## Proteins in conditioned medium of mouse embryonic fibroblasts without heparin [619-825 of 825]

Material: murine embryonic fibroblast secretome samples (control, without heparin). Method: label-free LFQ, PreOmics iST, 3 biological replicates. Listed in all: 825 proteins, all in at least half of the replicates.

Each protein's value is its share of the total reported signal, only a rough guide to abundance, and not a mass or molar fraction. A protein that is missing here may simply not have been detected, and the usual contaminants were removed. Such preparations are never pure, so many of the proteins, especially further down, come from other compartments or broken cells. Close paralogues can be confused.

Pfas (Phosphoribosylformylglycinamidine synthase): 180 ppm, known location: cytoplasm; Smpd1 (Sphingomyelin phosphodiesterase): 180 ppm, known location: lysosome and lipid droplet; Dpp3 (Dipeptidyl peptidase 3): 180 ppm, known location: cytoplasm and cytosol; Pgm2 (Phosphopentomutase): 180 ppm, known location: cytoplasm and cytosol; Carhsp1 (Calcium-regulated heat stable protein 1): 180 ppm, detected in 2 of 3, known location: cytoplasm and p-body; Akr1b8 (Aldose reductase-related protein 2): 180 ppm, known location: cytoplasm; Vbp1 (Prefoldin subunit 3): 180 ppm, known location: cytoplasm and nucleus; Ptx3 (Pentraxin-related protein PTX3): 180 ppm, known location: secreted; Pabpn1 (Polyadenylate-binding protein 2): 170 ppm, known location: cytoplasm and nucleus; Rwdd1 (RWD domain-containing protein 1): 170 ppm; Psmd7 (26S proteasome non-ATPase regulatory subunit 7): 170 ppm, detected in 2 of 3; Qars1 (Glutamine--tRNA ligase): 170 ppm, known location: cytoplasm and cytosol; Eif3f (Eukaryotic translation initiation factor 3 subunit F): 170 ppm, known location: cytoplasm.
Aimp1 (Aminoacyl tRNA synthase complex-interacting multifunctional protein 1): 170 ppm, detected in 2 of 3, known location: nucleus and cytoplasm; Capn2 (Calpain-2 catalytic subunit): 170 ppm, known location: cytoplasm and cell membrane; Atp5f1b (ATP synthase F(1) complex catalytic subunit beta, mitochondrial): 170 ppm, known location: mitochondrion; Oaf (Out at first protein homolog): 170 ppm; Pdcd5 (Programmed cell death protein 5): 170 ppm; Hsbp1 (Heat shock factor-binding protein 1): 170 ppm, known location: nucleus; Fus (RNA-binding protein FUS): 170 ppm, known location: nucleus; Rps16 (Small ribosomal subunit protein uS9): 170 ppm, known location: cytoplasm and nucleus; Neo1 (Neogenin): 170 ppm, known location: cell membrane; Sarnp (SAP domain-containing ribonucleoprotein): 160 ppm, detected in 2 of 3, known location: nucleus; Ugdh (UDP-glucose 6-dehydrogenase): 160 ppm; Nrp1 (Neuropilin-1): 160 ppm, known location: mitochondrion and cell membrane; Tars1 (Threonine--tRNA ligase 1, cytoplasmic): 160 ppm, known location: cytoplasm.
Hnrnph1/Hnrnph2 (Heterogeneous nuclear ribonucleoprotein H): 160 ppm, known location: nucleus and nucleoplasm; Yars1 (Tyrosine--tRNA ligase, cytoplasmic): 160 ppm, detected in 2 of 3, known location: cytoplasm and nucleus; Loxl1 (Lysyl oxidase homolog 1): 160 ppm, known location: secreted and extracellular space; Hyou1 (Hypoxia up-regulated protein 1): 160 ppm, known location: endoplasmic reticulum; Plod3 (Multifunctional procollagen lysine hydroxylase and glycosyltransferase LH3): 160 ppm, known location: rough endoplasmic reticulum and endoplasmic reticulum; Adam9 (Disintegrin and metalloproteinase domain-containing protein 9): 160 ppm, known location: cell membrane; Nfu1 (NFU1 iron-sulfur cluster scaffold homolog, mitochondrial): 160 ppm, known location: mitochondrion and cytoplasm; P3h4 (Endoplasmic reticulum protein SC65): 160 ppm, known location: endoplasmic reticulum; Myof (Myoferlin): 160 ppm, detected in 2 of 3, known location: cell membrane and nucleus; Prkaca (cAMP-dependent protein kinase catalytic subunit alpha): 160 ppm, known location: cytoplasm and cell membrane; Ide (Insulin-degrading enzyme): 150 ppm, known location: cytoplasm and cytosol; Arl3 (ADP-ribosylation factor-like protein 3): 150 ppm, detected in 2 of 3, known location: Golgi and cytoplasm; Gart (Trifunctional purine biosynthetic protein adenosine-3): 150 ppm.
Elavl1 (ELAV-like protein 1): 150 ppm, known location: cytoplasm and nucleus; Fut11 (GDP-fucose protein O-fucosyltransferase 4): 150 ppm, known location: endoplasmic reticulum; Gmfb/Gmfg (Glia maturation factor beta): 150 ppm; Psmd1 (26S proteasome non-ATPase regulatory subunit 1): 150 ppm; Bag6 (Large proline-rich protein BAG6): 150 ppm, known location: cytoplasm and cytosol; Ddah2 (Putative hydrolase DDAH2): 150 ppm, detected in 2 of 3, known location: cytoplasm and mitochondrion; Tnpo1 (Transportin-1): 150 ppm, known location: cytoplasm and nucleus; Klk10 (Kallikrein j): 150 ppm, detected in 2 of 3; Gusb (Beta-glucuronidase): 150 ppm, known location: lysosome and endoplasmic reticulum; Copg1 (Coatomer subunit gamma-1): 150 ppm, known location: cytoplasm and cytosol; Nucb2 (Nucleobindin-2): 150 ppm, known location: cytoplasm and perikaryon; Dpy30 (Protein dpy-30 homolog): 150 ppm, detected in 2 of 3, known location: nucleus and Golgi; Paics (Bifunctional phosphoribosylaminoimidazole carboxylase/phosphoribosylaminoimidazole succinocarboxamide synthetase): 150 ppm.
Nudt2 (Bis(5'-nucleosyl)-tetraphosphatase [asymmetrical]): 140 ppm; RTRAF (RNA transcription, translation and transport factor protein): 140 ppm, known location: nucleus and cytoplasm; Snrpg (Small nuclear ribonucleoprotein G): 140 ppm, known location: cytoplasm and cytosol; Angptl2 (Angiopoietin-related protein 2): 140 ppm, known location: secreted; Sec23a (Protein transport protein Sec23A): 140 ppm, known location: cytoplasmic vesicle and copii-coated vesicle membrane; Plbd2 (Putative phospholipase B-like 2): 140 ppm, known location: lysosome; Dhx15 (ATP-dependent RNA helicase DHX15): 140 ppm, known location: nucleus and nucleolus; Rps18 (Small ribosomal subunit protein uS13): 140 ppm, known location: cytoplasm; Parp1 (Poly [ADP-ribose] polymerase 1): 140 ppm, known location: chromosome and nucleus; Lsm6 (U6 snRNA-associated Sm-like protein LSm6): 140 ppm, known location: cytoplasm and nucleus; Nit2 (Omega-amidase NIT2): 140 ppm, known location: cytoplasm; Ubqln2 (Ubiquilin-2): 140 ppm, detected in 2 of 3, known location: cytoplasm and nucleus; G6pdx (Glucose-6-phosphate 1-dehydrogenase X): 140 ppm, known location: cytoplasm and cytosol.
Tubb6 (Tubulin beta-6 chain): 140 ppm, known location: cytoplasm and cytoskeleton; Rdx (Radixin): 140 ppm, known location: cell membrane and cytoplasm; Ddah1 (N(G),N(G)-dimethylarginine dimethylaminohydrolase 1): 140 ppm, detected in 2 of 3; Twf1 (Twinfilin-1): 140 ppm, known location: cytoplasm and cytoskeleton; Nudt21 (Cleavage and polyadenylation specificity factor subunit 5): 140 ppm, detected in 2 of 3, known location: nucleus and cytoplasm; Rab7a (Ras-related protein Rab-7a): 130 ppm, known location: cytoplasmic vesicle and phagosome membrane; Aldh7a1 (Alpha-aminoadipic semialdehyde dehydrogenase): 130 ppm, known location: cytoplasm and cytosol; Eif1ax (Eukaryotic translation initiation factor 1A, X-chromosomal): 130 ppm, known location: cytoplasm; Fat1 (FAT atypical cadherin 1): 130 ppm; Numa1 (Nuclear mitotic apparatus protein 1): 130 ppm, known location: nucleus and nucleoplasm; Epb41l3 (Band 4.1-like protein 3): 130 ppm, known location: cytoplasm and cytoskeleton; Pdap1 (28 kDa heat- and acid-stable phosphoprotein): 130 ppm, detected in 2 of 3; Rps7 (Small ribosomal subunit protein eS7): 130 ppm, known location: cytoplasm and cytoskeleton.
Lars1 (Leucine--tRNA ligase, cytoplasmic): 130 ppm, known location: cytoplasm; Rcn3 (Reticulocalbin-3): 130 ppm, detected in 2 of 3, known location: endoplasmic reticulum; Twf2 (Twinfilin-2): 130 ppm, detected in 2 of 3, known location: cytoplasm and cytoskeleton; Ola1 (Obg-like ATPase 1): 130 ppm, known location: cytoplasm and nucleus; Arsb (Arylsulfatase B): 120 ppm, known location: lysosome and cell surface; Ilf3 (Interleukin enhancer-binding factor 3): 120 ppm, known location: nucleus and nucleolus; Hnrnpr (Heterogeneous nuclear ribonucleoprotein Q): 120 ppm; Bzw1 (eIF5-mimic protein 2): 120 ppm; Sema3e (Semaphorin-3E): 120 ppm, detected in 2 of 3, known location: secreted; Prdx3 (Thioredoxin-dependent peroxide reductase, mitochondrial): 120 ppm, detected in 2 of 3, known location: mitochondrion and cytoplasm; Procr (Endothelial protein C receptor): 120 ppm, known location: membrane; Bcat1 (Branched-chain-amino-acid aminotransferase, cytosolic): 120 ppm, detected in 2 of 3, known location: cytoplasm; Ddx17 (Probable ATP-dependent RNA helicase DDX17): 120 ppm, known location: nucleus and nucleolus.
Map4 (Microtubule-associated protein 4): 120 ppm, known location: cytoplasm and cytoskeleton; Eif4g1 (Eukaryotic translation initiation factor 4 gamma 1): 120 ppm, detected in 2 of 3, known location: cytoplasm and nucleus; G3bp2 (Ras GTPase-activating protein-binding protein 2): 120 ppm, known location: cytoplasm and stress granule; Tpp2 (Tripeptidyl-peptidase 2): 120 ppm, known location: cytoplasm and nucleus; Actr1a (Alpha-centractin): 120 ppm, detected in 2 of 3, known location: cytoplasm and cytoskeleton; Fubp1 (Far upstream element-binding protein 1): 120 ppm, known location: nucleus; Ext2 (Exostosin-2): 120 ppm, known location: Golgi and endoplasmic reticulum; Zyx (Zyxin): 110 ppm, detected in 2 of 3, known location: cytoplasm and cytoskeleton; Lsm2 (U6 snRNA-associated Sm-like protein LSm2): 110 ppm, known location: nucleus; Jpt2 (Jupiter microtubule associated homolog 2): 110 ppm, detected in 2 of 3, known location: cytoplasm and nucleus; Sod3 (Extracellular superoxide dismutase [Cu-Zn]): 110 ppm, detected in 2 of 3, known location: secreted and extracellular space; Cs (Citrate synthase, mitochondrial): 110 ppm, known location: mitochondrion; Psmd3 (26S proteasome non-ATPase regulatory subunit 3): 110 ppm.
Mvd (Diphosphomevalonate decarboxylase): 110 ppm, known location: cytoplasm; Ruvbl1 (RuvB-like 1): 110 ppm, known location: nucleus and nucleoplasm; Hgs (Hepatocyte growth factor-regulated tyrosine kinase substrate): 110 ppm, detected in 2 of 3, known location: cytoplasm and early endosome membrane; Dync1h1 (Cytoplasmic dynein 1 heavy chain 1): 110 ppm, known location: cytoplasm and cytoskeleton; Hsph1 (Heat shock protein 105 kDa): 110 ppm, known location: cytoplasm and nucleus; Kpna4 (Importin subunit alpha-3): 110 ppm, detected in 2 of 3, known location: cytoplasm and nucleus; Bdnf (Neurotrophic factor BDNF precursor form): 110 ppm, known location: secreted; Ppp2r2a (Serine/threonine-protein phosphatase 2A 55 kDa regulatory subunit B alpha isoform): 110 ppm; Eif3j1/Eif3j2 (Eukaryotic translation initiation factor 3 subunit J-A): 110 ppm, known location: cytoplasm; Ugp2 (UTP--glucose-1-phosphate uridylyltransferase): 100 ppm, detected in 2 of 3, known location: cytoplasm; Postn (Periostin): 100 ppm, known location: Golgi and secreted; Psmd12 (26S proteasome non-ATPase regulatory subunit 12): 100 ppm; Cth (Cystathionine gamma-lyase): 100 ppm, known location: cytoplasm.
Arfip1 (Arfaptin-1): 100 ppm, known location: Golgi; Asl (Argininosuccinate lyase): 99 ppm; Dhfr (Dihydrofolate reductase): 99 ppm, detected in 2 of 3, known location: mitochondrion and cytoplasm; Pak2 (Serine/threonine-protein kinase PAK 2): 99 ppm, detected in 2 of 3, known location: cytoplasm and nucleus; Znf207 (BUB3-interacting and GLEBS motif-containing protein ZNF207): 99 ppm, detected in 2 of 3, known location: nucleus and chromosome; Txndc12 (Thioredoxin domain-containing protein 12): 99 ppm, detected in 2 of 3, known location: endoplasmic reticulum; Ktn1 (Kinectin): 98 ppm, detected in 2 of 3, known location: endoplasmic reticulum; Tcn2 (Transcobalamin-2): 98 ppm, known location: secreted; Epb41l2 (Band 4.1-like protein 2): 98 ppm, detected in 2 of 3, known location: cytoplasm and cytoskeleton; Comt (Catechol O-methyltransferase): 97 ppm, detected in 2 of 3, known location: cytoplasm and cell membrane; Agrn (Agrin): 97 ppm, known location: synapse and cell membrane; Psip1 (PC4 and SFRS1-interacting protein): 97 ppm, detected in 2 of 3, known location: nucleus; Copa (Coatomer subunit alpha): 97 ppm, known location: cytoplasm and Golgi.
Pgm1 (Phosphoglucomutase-1): 97 ppm, known location: cytoplasm; Mri1 (Methylthioribose-1-phosphate isomerase): 94 ppm, known location: cytoplasm and nucleus; Bmp4 (Bone morphogenetic protein 4): 94 ppm, known location: secreted and extracellular space; Ppp1r7 (Protein phosphatase 1 regulatory subunit 7): 93 ppm, known location: nucleus; Naglu (Alpha-N-acetylglucosaminidase): 93 ppm; Gps1 (COP9 signalosome complex subunit 1): 92 ppm, detected in 2 of 3, known location: cytoplasm and nucleus; Sf1 (Splicing factor 1): 92 ppm, detected in 2 of 3, known location: nucleus; Skic8 (Superkiller complex protein 8): 91 ppm, known location: nucleus and cytoplasm; Snx1 (Sorting nexin-1): 89 ppm, known location: endosome membrane and Golgi; Ext1 (Exostosin-1): 88 ppm, known location: Golgi and endoplasmic reticulum; Pygb (Glycogen phosphorylase, brain form): 88 ppm; Fxn (Frataxin, mitochondrial): 88 ppm, known location: mitochondrion and cytoplasm; Sec24c (SEC24 homolog C, COPII coat complex component): 85 ppm.
Cops7a (COP9 signalosome complex subunit 7a): 85 ppm, known location: cytoplasm and nucleus; Fmr1 (Fragile X messenger ribonucleoprotein 1): 83 ppm, known location: cytoplasm and cytoplasmic ribonucleoprotein granule; Blvra (Biliverdin reductase A): 82 ppm, detected in 2 of 3, known location: cytoplasm and cytosol; Glod4 (Glyoxalase domain-containing protein 4): 82 ppm, detected in 2 of 3, known location: mitochondrion; Uchl5 (Ubiquitin carboxyl-terminal hydrolase isozyme L5): 81 ppm, detected in 2 of 3, known location: cytoplasm and nucleus; Fuca1 (Tissue alpha-L-fucosidase): 80 ppm, detected in 2 of 3, known location: lysosome; Farsb (Phenylalanine--tRNA ligase beta subunit): 79 ppm, known location: cytoplasm; Tcea1 (Transcription elongation factor A protein 1): 79 ppm, detected in 2 of 3, known location: nucleus; Xpnpep1 (Xaa-Pro aminopeptidase 1): 78 ppm, known location: cytoplasm and cytosol; Gns (N-acetylglucosamine-6-sulfatase): 78 ppm, known location: lysosome; Aco1 (Cytoplasmic aconitate hydratase): 78 ppm, detected in 2 of 3, known location: cytoplasm and cytosol; Ap2a2 (AP-2 complex subunit alpha-2): 76 ppm, known location: cell membrane and membrane; Lima1 (LIM domain and actin-binding protein 1): 75 ppm, detected in 2 of 3, known location: cytoplasm and cell junction.
Lman2 (Vesicular integral-membrane protein VIP36): 75 ppm, known location: Golgi; Mapk14 (Mitogen-activated protein kinase 14): 74 ppm, detected in 2 of 3, known location: cytoplasm and nucleus; Pfdn5 (Prefoldin subunit 5): 74 ppm, detected in 2 of 3, known location: nucleus; Glg1 (Golgi apparatus protein 1): 74 ppm, detected in 2 of 3, known location: cell membrane and Golgi; Sf3a3 (Splicing factor 3A subunit 3): 74 ppm, known location: nucleus; Lzic (Protein LZIC): 72 ppm, detected in 2 of 3; Arhgap1 (Rho GTPase-activating protein 1): 72 ppm, detected in 2 of 3, known location: cytoplasm; Sec31a (Protein transport protein Sec31A): 70 ppm, known location: cytoplasm and cytoplasmic vesicle; Ctnna1 (Catenin alpha-1): 70 ppm, known location: cytoplasm and cytoskeleton; Rangap1 (Ran GTPase-activating protein 1): 70 ppm, detected in 2 of 3, known location: cytoplasm and nucleus; Ptprs (Receptor-type tyrosine-protein phosphatase S): 69 ppm, detected in 2 of 3, known location: cell membrane and cell projection; Nmt1 (Glycylpeptide N-tetradecanoyltransferase 1): 69 ppm, known location: cytoplasm and cytosol; Uba2 (SUMO-activating enzyme subunit 2): 69 ppm, detected in 2 of 3, known location: cytoplasm and nucleus.
Rprd1b (Regulation of nuclear pre-mRNA domain-containing protein 1B): 67 ppm, detected in 2 of 3, known location: nucleus; Adh5 (Alcohol dehydrogenase class-3): 67 ppm, detected in 2 of 3, known location: cytoplasm; Arpc5 (Actin-related protein 2/3 complex subunit 5): 67 ppm, detected in 2 of 3, known location: cytoplasm and cytoskeleton; Bub3 (Mitotic checkpoint protein BUB3): 64 ppm, detected in 2 of 3, known location: nucleus and chromosome; Hcfc1 (Host cell factor 1): 64 ppm, known location: nucleus and cytoplasm; Pdcd6 (Programmed cell death protein 6): 63 ppm, known location: endoplasmic reticulum and cytoplasmic vesicle; Ssb (Lupus La protein homolog): 63 ppm, detected in 2 of 3, known location: nucleus; Adamts5 (A disintegrin and metalloproteinase with thrombospondin motifs 5): 63 ppm, detected in 2 of 3, known location: secreted and extracellular space; Trmt112 (Multifunctional methyltransferase subunit TRM112-like protein): 62 ppm, detected in 2 of 3, known location: nucleus and nucleoplasm; Cstf2/Cstf2t (Cleavage stimulation factor subunit 2): 60 ppm, known location: nucleus; Pam (Peptidyl-glycine alpha-amidating monooxygenase): 58 ppm, detected in 2 of 3, known location: cytoplasmic vesicle and secretory vesicle membrane; Ptprg (Receptor-type tyrosine-protein phosphatase gamma): 58 ppm, detected in 2 of 3, known location: membrane; Rhoa/Rhoc/Rhob (Transforming protein RhoA): 58 ppm, detected in 2 of 3, known location: cell membrane and cytoplasm.
Cops8 (COP9 signalosome complex subunit 8): 57 ppm, detected in 2 of 3, known location: cytoplasm and nucleus; Mcm4 (DNA replication licensing factor MCM4): 56 ppm, known location: nucleus and chromosome; Cars1 (Cysteine--tRNA ligase, cytoplasmic): 55 ppm, detected in 2 of 3, known location: cytoplasm; Mob1a/Mob1b (MOB kinase activator 1A): 55 ppm; Pspc1 (Paraspeckle component 1): 54 ppm, detected in 2 of 3, known location: nucleus and nucleolus; Macf1 (Microtubule-actin cross-linking factor 1, isoforms 1/2/3/4): 53 ppm, known location: cytoplasm and cytoskeleton; Psmc1 (26S proteasome regulatory subunit 4): 53 ppm, detected in 2 of 3, known location: cytoplasm and nucleus; Rab14 (Ras-related protein Rab-14): 53 ppm, detected in 2 of 3, known location: recycling endosome and early endosome membrane; Dis3 (Exosome complex exonuclease RRP44): 52 ppm, detected in 2 of 3, known location: cytoplasm and nucleus; Dnm2/Dnm3/Dnm1 (Dynamin-2): 51 ppm, detected in 2 of 3, known location: cytoplasm and cytoskeleton; Gabpa (GA-binding protein alpha chain): 51 ppm, detected in 2 of 3, known location: nucleus; Hmox1 (Heme oxygenase 1): 50 ppm, detected in 2 of 3, known location: endoplasmic reticulum; Cpsf1 (Cleavage and polyadenylation specificity factor subunit 1): 49 ppm, detected in 2 of 3, known location: nucleus and nucleoplasm.
Map1b (Microtubule-associated protein 1B): 48 ppm, detected in 2 of 3, known location: cytoplasm and cytoskeleton; Dnm1l (Dynamin-1-like protein): 47 ppm, detected in 2 of 3, known location: cytoplasm and cytosol; Psmc3 (26S proteasome regulatory subunit 6A): 47 ppm, detected in 2 of 3, known location: cytoplasm and nucleus; Pfdn6 (Prefoldin subunit 6): 45 ppm, detected in 2 of 3; Gcnt2 (Glucosaminyl (N-acetyl) transferase 2 (I blood group)): 43 ppm, detected in 2 of 3; Uso1 (General vesicular transport factor p115): 43 ppm, detected in 2 of 3, known location: cytoplasm and cytosol; Ppp1r14b (Protein phosphatase 1 regulatory subunit 14B): 43 ppm, detected in 2 of 3, known location: cytoplasm; Trip10 (Cdc42-interacting protein 4): 42 ppm, detected in 2 of 3, known location: cytoplasm and cytoskeleton; Anp32a/Anp32c (Acidic leucine-rich nuclear phosphoprotein 32 family member A): 41 ppm, detected in 2 of 3, known location: nucleus and cytoplasm; Mad2l1 (Mitotic spindle assembly checkpoint protein MAD2A): 38 ppm, detected in 2 of 3, known location: nucleus and chromosome; Nploc4 (Nuclear protein localization protein 4 homolog): 38 ppm, detected in 2 of 3, known location: cytoplasm and cytosol; Esyt1 (Extended synaptotagmin-1): 24 ppm, detected in 2 of 3, known location: endoplasmic reticulum and cell membrane.